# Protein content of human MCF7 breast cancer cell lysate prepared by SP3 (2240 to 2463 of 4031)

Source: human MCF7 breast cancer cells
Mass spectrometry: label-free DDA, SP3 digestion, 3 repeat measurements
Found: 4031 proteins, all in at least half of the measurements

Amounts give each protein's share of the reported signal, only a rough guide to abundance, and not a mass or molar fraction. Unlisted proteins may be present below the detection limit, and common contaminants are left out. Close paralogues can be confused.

gene_name	accession	protein_name	amount (ppm)	detected_in
UFM1	P61960	Ubiquitin-fold modifier 1	34	3/3
TRMT61A	Q96FX7	tRNA (adenine(58)-N(1))-methyltransferase catalytic subunit TRMT61A	34	3/3
MRPL4	Q9BYD3	Large ribosomal subunit protein uL4m	33	3/3
SLC27A4	Q6P1M0	Long-chain fatty acid transport protein 4	33	3/3
ABHD16A	O95870	Phosphatidylserine lipase ABHD16A	33	3/3
PYCR2	Q96C36	Pyrroline-5-carboxylate reductase 2	33	3/3
PPP2R5E	Q16537	Serine/threonine-protein phosphatase 2A 56 kDa regulatory subunit epsilon isoform	33	3/3
HECTD3	Q5T447	E3 ubiquitin-protein ligase HECTD3	33	3/3
DERL1	Q9BUN8	Derlin-1	33	3/3
CRK	P46108	Adapter molecule crk	33	3/3
SRA1	Q9HD15	Steroid receptor RNA activator 1	33	3/3
VAC14	Q08AM6	Protein VAC14 homolog	33	3/3
CCDC12	Q8WUD4	Coiled-coil domain-containing protein 12	33	3/3
DNAJC1	Q96KC8	DnaJ homolog subfamily C member 1	33	3/3
ADPRS	Q9NX46	ADP-ribosylhydrolase ARH3	33	3/3
POLD2	P49005	DNA polymerase delta subunit 2	33	3/3
VPS18	Q9P253	Vacuolar protein sorting-associated protein 18 homolog	33	3/3
MMAB	Q96EY8	Corrinoid adenosyltransferase MMAB	33	3/3
MRPS9	P82933	Small ribosomal subunit protein uS9m	33	3/3
GUK1	Q16774	Guanylate kinase	33	3/3
TOP2A	P11388	DNA topoisomerase 2-alpha	33	3/3
MPG	P29372	DNA-3-methyladenine glycosylase	33	3/3
NDUFS5	O43920	NADH dehydrogenase [ubiquinone] iron-sulfur protein 5	33	3/3
CDC73	Q6P1J9	Parafibromin	33	3/3
UBA3	Q8TBC4	NEDD8-activating enzyme E1 catalytic subunit	33	3/3
CHID1	Q9BWS9	Chitinase domain-containing protein 1	32	3/3
FUCA1	P04066	Tissue alpha-L-fucosidase	32	3/3
CLPTM1L	Q96KA5	Lipid scramblase CLPTM1L	32	3/3
NAPG	Q99747	Gamma-soluble NSF attachment protein	32	3/3
HSD17B12	Q53GQ0	Very-long-chain 3-oxoacyl-CoA reductase	32	3/3
RBM12B	Q8IXT5	RNA-binding protein 12B	32	3/3
STRN4	Q9NRL3	Striatin-4	32	3/3
TMF1	P82094	TATA element modulatory factor	32	3/3
NUDT16L1	Q9BRJ7	Tudor-interacting repair regulator protein	32	3/3
COX7A2L	O14548	Cytochrome c oxidase subunit 7A2-like, mitochondrial	32	3/3
CWC15	Q9P013	Spliceosome-associated protein CWC15 homolog	32	3/3
BUD31	P41223	Protein BUD31 homolog	32	3/3
CNP	P09543	2',3'-cyclic-nucleotide 3'-phosphodiesterase	32	3/3
CLIP1	P30622	CAP-Gly domain-containing linker protein 1	32	3/3
MPDU1	O75352	Mannose-P-dolichol utilization defect 1 protein	32	3/3
GTF2F2	P13984	General transcription factor IIF subunit 2	32	3/3
HOOK1	Q9UJC3	Protein Hook homolog 1	32	3/3
NOC2L	Q9Y3T9	Nucleolar complex protein 2 homolog	32	3/3
SYNGR2	O43760	Synaptogyrin-2	32	3/3
MRPS18B	Q9Y676	Small ribosomal subunit protein mS40	32	3/3
PPP1R10	Q96QC0	Serine/threonine-protein phosphatase 1 regulatory subunit 10	32	3/3
DDI2	Q5TDH0	Protein DDI1 homolog 2	32	3/3
ANKRD50	Q9ULJ7	Ankyrin repeat domain-containing protein 50	32	3/3
ASNS	P08243	Asparagine synthetase [glutamine-hydrolyzing]	32	3/3
UPF2	Q9HAU5	Regulator of nonsense transcripts 2	32	3/3
TIA1	P31483	Cytotoxic granule associated RNA binding protein TIA1	32	3/3
PWP1	Q13610	Periodic tryptophan protein 1 homolog	32	3/3
GIGYF2	Q6Y7W6	GRB10-interacting GYF protein 2	31	3/3
DHX57	Q6P158	Putative ATP-dependent RNA helicase DHX57	31	3/3
GOLPH3L	Q9H4A5	Golgi phosphoprotein 3-like	31	3/3
SLC25A4	P12235	ADP/ATP translocase 1	31	3/3
TRIOBP	Q9H2D6	TRIO and F-actin-binding protein	31	3/3
FAM98A	Q8NCA5	Protein FAM98A	31	3/3
DOCK6	Q96HP0	Dedicator of cytokinesis protein 6	31	3/3
EXOC2	Q96KP1	Exocyst complex component 2	31	3/3
RFC2	P35250	Replication factor C subunit 2	31	3/3
PPIE	Q9UNP9	Peptidyl-prolyl cis-trans isomerase E	31	3/3
NOSIP	Q9Y314	Nitric oxide synthase-interacting protein	31	3/3
LGALS1	P09382	Galectin-1	31	3/3
MRPL44	Q9H9J2	Large ribosomal subunit protein mL44	31	3/3
VPS11	B7Z879	Vacuolar protein sorting-associated protein 11 homolog	31	3/3
TPP1	O14773	Tripeptidyl-peptidase 1	31	3/3
PTRHD1	Q6GMV3	Putative peptidyl-tRNA hydrolase PTRHD1	31	3/3
SETD7	Q8WTS6	Histone-lysine N-methyltransferase SETD7	31	3/3
CDK5	Q00535	Cyclin-dependent kinase 5	31	3/3
HERC4	Q5GLZ8	Probable E3 ubiquitin-protein ligase HERC4	31	3/3
RAB31	Q13636	Ras-related protein Rab-31	31	3/3
EIF3K	Q9UBQ5	Eukaryotic translation initiation factor 3 subunit K	31	3/3
ARMC6	Q6NXE6	Armadillo repeat-containing protein 6	31	3/3
TUBB2B	Q9BVA1	Tubulin beta-2B chain	31	3/3
BRI3BP	Q8WY22	BRI3-binding protein	31	3/3
XRCC1	P18887	DNA repair protein XRCC1	31	3/3
PEF1	Q9UBV8	Peflin	31	3/3
DUS2	Q9NX74	tRNA-dihydrouridine(20) synthase [NAD(P)+]-like	31	3/3
PURB	Q96QR8	Transcriptional regulator protein Pur-beta	31	3/3
EXOC5	O00471	Exocyst complex component 5	31	3/3
SULF2	Q8IWU5	Extracellular sulfatase Sulf-2	31	3/3
ALKBH5	Q6P6C2	RNA demethylase ALKBH5	31	3/3
LIG3	P49916	DNA ligase 3	31	3/3
TMED1	Q13445	Transmembrane emp24 domain-containing protein 1	31	3/3
MRPS2	Q9Y399	Small ribosomal subunit protein uS2m	31	3/3
DRG2	P55039	Developmentally-regulated GTP-binding protein 2	31	3/3
TNKS1BP1	Q9C0C2	182 kDa tankyrase-1-binding protein	30	3/3
ASH2L	Q9UBL3	Set1/Ash2 histone methyltransferase complex subunit ASH2	30	3/3
GOLGA5	Q8TBA6	Golgin subfamily A member 5	30	3/3
GSK3B	P49841	Glycogen synthase kinase-3 beta	30	3/3
OSBPL2	Q9H1P3	Oxysterol-binding protein-related protein 2	30	3/3
NUDT2	P50583	Bis(5'-nucleosyl)-tetraphosphatase [asymmetrical]	30	3/3
THOC1	Q96FV9	THO complex subunit 1	30	3/3
SPINT2	O43291	Kunitz-type protease inhibitor 2	30	3/3
TMEM33	P57088	Transmembrane protein 33	30	3/3
GDPD3	Q7L5L3	Lysophospholipase D GDPD3	30	3/3
DDX41	Q9UJV9	Probable ATP-dependent RNA helicase DDX41	30	3/3
IRGQ	Q8WZA9	Immunity-related GTPase family Q protein	30	3/3
GALNT7	Q86SF2	N-acetylgalactosaminyltransferase 7	30	3/3
NDUFB4	O95168	NADH dehydrogenase [ubiquinone] 1 beta subcomplex subunit 4	30	3/3
LARP4B	Q92615	La-related protein 4B	30	3/3
LARP7	Q4G0J3	La-related protein 7	30	3/3
ARFGAP1	Q8N6T3	ADP-ribosylation factor GTPase-activating protein 1	30	3/3
NOP16	Q9Y3C1	Nucleolar protein 16	30	3/3
MT-ATP6	P00846	ATP synthase F(0) complex subunit a	30	3/3
ELP2	Q6IA86	Elongator complex protein 2	30	3/3
ARFGEF1	Q9Y6D6	Brefeldin A-inhibited guanine nucleotide-exchange protein 1	30	3/3
KIF4A	O95239	Chromosome-associated kinesin KIF4A	30	3/3
ZW10	O43264	Centromere/kinetochore protein zw10 homolog	30	3/3
RBM22	Q9NW64	Pre-mRNA-splicing factor RBM22	30	3/3
PTMS	P20962	Parathymosin	30	3/3
PON2	Q15165	Serum paraoxonase/arylesterase 2	30	3/3
PAK1	Q13153	Serine/threonine-protein kinase PAK 1	30	3/3
ATAD2	Q6PL18	ATPase family AAA domain-containing protein 2	30	3/3
PGRMC1	O00264	Membrane-associated progesterone receptor component 1	30	3/3
BAIAP2	Q9UQB8	BAR/IMD domain-containing adapter protein 2	29	3/3
COLGALT1	Q8NBJ5	Procollagen galactosyltransferase 1	29	3/3
MRPL16	Q9NX20	Large ribosomal subunit protein uL16m	29	3/3
NME3	Q13232	Nucleoside diphosphate kinase 3	29	3/3
RAP2B	P61225	Ras-related protein Rap-2b	29	3/3
SCPEP1	Q9HB40	Retinoid-inducible serine carboxypeptidase	29	3/3
PPM1D	O15297	Protein phosphatase 1D	29	3/3
SKIC2	Q15477	Superkiller complex protein 2	29	3/3
SF3B5	Q9BWJ5	Splicing factor 3B subunit 5	29	3/3
CFDP1	Q9UEE9	Craniofacial development protein 1	29	3/3
NR2C2AP	Q86WQ0	Nuclear receptor 2C2-associated protein	29	3/3
CGGBP1	Q9UFW8	CGG triplet repeat-binding protein 1	29	3/3
GSK3A	P49840	Glycogen synthase kinase-3 alpha	29	3/3
FECH	P22830	Ferrochelatase, mitochondrial	29	3/3
PPM1B	O75688	Protein phosphatase 1B	29	3/3
CPSF3	Q9UKF6	Cleavage and polyadenylation specificity factor subunit 3	29	3/3
ACOT9	Q9Y305	Acyl-coenzyme A thioesterase 9, mitochondrial	29	3/3
TOM1L1	O75674	TOM1-like protein 1	29	3/3
ARMC1	Q9NVT9	Armadillo repeat-containing protein 1	29	3/3
SETD3	Q86TU7	Actin-histidine N-methyltransferase	29	3/3
PPP2R5C	Q13362	Serine/threonine-protein phosphatase 2A 56 kDa regulatory subunit gamma isoform	29	3/3
ACP2	P11117	Lysosomal acid phosphatase	29	3/3
NUDT1	P36639	Oxidized purine nucleoside triphosphate hydrolase	29	3/3
PPP1R14B	Q96C90	Protein phosphatase 1 regulatory subunit 14B	29	3/3
LUC7L	Q9NQ29	Putative RNA-binding protein Luc7-like 1	29	3/3
LAMTOR3	Q9UHA4	Ragulator complex protein LAMTOR3	29	3/3
CRYBG1	Q9Y4K1	Beta/gamma crystallin domain-containing protein 1	29	3/3
GOLPH3	Q9H4A6	Golgi phosphoprotein 3	29	3/3
SACM1L	Q9NTJ5	Phosphatidylinositol-3-phosphatase SAC1	29	3/3
SMARCC1	Q92922	SWI/SNF complex subunit SMARCC1	29	3/3
MT-ATP8	P03928	ATP synthase F(0) complex subunit 8	29	3/3
PCID2	Q5JVF3	PCI domain-containing protein 2	29	3/3
LYN	P07948	Tyrosine-protein kinase Lyn	28	3/3
C11orf98	E9PRG8	Uncharacterized protein C11orf98	28	3/3
EDC3	Q96F86	Enhancer of mRNA-decapping protein 3	28	3/3
MRPS5	P82675	Small ribosomal subunit protein uS5m	28	3/3
SLC7A5	Q01650	Large neutral amino acids transporter small subunit 1	28	3/3
CDKN1B	P46527	Cyclin-dependent kinase inhibitor 1B	28	3/3
AP1G2	O75843	AP-1 complex subunit gamma-like 2	28	3/3
VPS13C	Q709C8	Intermembrane lipid transfer protein VPS13C	28	3/3
MAPK14	Q16539	Mitogen-activated protein kinase 14	28	3/3
KPNA6	O60684	Importin subunit alpha-7	28	3/3
TRMT1L	Q7Z2T5	tRNA (guanine(27)-N(2))-dimethyltransferase	28	3/3
HDDC3	Q8N4P3	Guanosine-3',5'-bis(diphosphate) 3'-pyrophosphohydrolase MESH1	28	3/3
INTS13	Q9NVM9	Integrator complex subunit 13	28	3/3
CAP2	P40123	Adenylyl cyclase-associated protein 2	28	3/3
FAHD2A/FAHD2B	Q96GK7	Oxaloacetate tautomerase FAHD2A, mitochondrial	28	3/3
FAM136A	Q96C01	Protein FAM136A	28	3/3
NDUFA2	O43678	NADH dehydrogenase [ubiquinone] 1 alpha subcomplex subunit 2	28	3/3
MAP2K3	P46734	Dual specificity mitogen-activated protein kinase kinase 3	28	3/3
MTPAP	Q9NVV4	Poly(A) RNA polymerase, mitochondrial	28	3/3
STAG1	Q8WVM7	Cohesin subunit SA-1	28	3/3
RAB9A	P51151	Ras-related protein Rab-9A	28	3/3
BACC1	Q8IXM2	BPTF-associated chromatin complex component 1	28	3/3
EBNA1BP2	Q99848	Probable rRNA-processing protein EBP2	28	3/3
MRPL53	Q96EL3	Large ribosomal subunit protein mL53	28	3/3
RPAP3	Q9H6T3	RNA polymerase II-associated protein 3	28	3/3
WASHC2A/WASHC2C	Q641Q2	WASH complex subunit 2A	28	3/3
PHF5A	Q7RTV0	PHD finger-like domain-containing protein 5A	28	3/3
MRPL49	Q13405	Large ribosomal subunit protein mL49	28	3/3
DDX47	Q9H0S4	Probable ATP-dependent RNA helicase DDX47	28	3/3
ATP6AP2	O75787	Renin receptor	28	3/3
MLYCD	O95822	Malonyl-CoA decarboxylase, mitochondrial	28	3/3
MMGT1	Q8N4V1	ER membrane protein complex subunit 5	28	3/3
PIGK	Q92643	GPI-anchor transamidase	28	3/3
NDUFB9	Q9Y6M9	NADH dehydrogenase [ubiquinone] 1 beta subcomplex subunit 9	28	3/3
MEPCE	Q7L2J0	7SK snRNA methylphosphate capping enzyme	28	3/3
EMC7	Q9NPA0	Endoplasmic reticulum membrane protein complex subunit 7	28	3/3
RBBP9	O75884	Serine hydrolase RBBP9	28	3/3
ESR1	P03372	Estrogen receptor	28	3/3
HMG20A	Q9NP66	High mobility group protein 20A	28	3/3
LRATD2	Q96KN1	Protein LRATD2	28	3/3
ZNF512B	Q96KM6	Zinc finger protein 512B	28	3/3
AIF1L	Q9BQI0	Allograft inflammatory factor 1-like	27	3/3
AMPD2	Q01433	AMP deaminase 2	27	3/3
DYNLRB1/DYNLRB2	Q9NP97	Dynein light chain roadblock-type 1	27	3/3
PDCL3	Q9H2J4	Phosducin-like protein 3	27	3/3
CNOT9	Q92600	CCR4-NOT transcription complex subunit 9	27	3/3
COG1	Q8WTW3	Conserved oligomeric Golgi complex subunit 1	27	3/3
TBC1D15	Q8TC07	TBC1 domain family member 15	27	3/3
LEMD2	Q8NC56	LEM domain-containing protein 2	27	3/3
THOC3	Q96J01	THO complex subunit 3	27	3/3
NHERF2	Q15599	Na(+)/H(+) exchange regulatory cofactor NHE-RF2	27	3/3
EIF2D	P41214	Eukaryotic translation initiation factor 2D	27	3/3
YES1	P07947	Tyrosine-protein kinase Yes	27	3/3
STX12	Q86Y82	Syntaxin-12	27	3/3
AFDN	P55196	Afadin	27	3/3
TBC1D23	Q9NUY8	TBC1 domain family member 23	27	3/3
THNSL1	Q8IYQ7	Threonine synthase-like 1	27	3/3
IMUP	Q9GZP8	Immortalization up-regulated protein	27	2/3
MT-CO3	P00414	Cytochrome c oxidase subunit 3	27	3/3
TRAPPC3	O43617	Trafficking protein particle complex subunit 3	27	3/3
SMCHD1	A6NHR9	Structural maintenance of chromosomes flexible hinge domain-containing protein 1	27	3/3
ZNF622	Q969S3	Cytoplasmic 60S subunit biogenesis factor ZNF622	27	3/3
NDUFA5	Q16718	NADH dehydrogenase [ubiquinone] 1 alpha subcomplex subunit 5	27	3/3
NUP85	Q9BW27	Nuclear pore complex protein Nup85	27	3/3
RNASET2	O00584	Ribonuclease T2	27	3/3
CLDN3	O15551	Claudin-3	27	3/3
TLK2	Q86UE8	Serine/threonine-protein kinase tousled-like 2	27	3/3
EPS8L1	Q8TE68	Epidermal growth factor receptor kinase substrate 8-like protein 1	27	3/3
WBP2	Q969T9	WW domain-binding protein 2	27	3/3
RTCA	O00442	RNA 3'-terminal phosphate cyclase	27	3/3
SAP130	Q9H0E3	Histone deacetylase complex subunit SAP130	27	3/3
EMD	P50402	Emerin	26	3/3
PDCD4	Q53EL6	Programmed cell death protein 4	26	3/3
SEMA3C	Q99985	Semaphorin-3C	26	3/3
TSTD1	Q8NFU3	Thiosulfate:glutathione sulfurtransferase	26	3/3
ZNF326	Q5BKZ1	DBIRD complex subunit ZNF326	26	3/3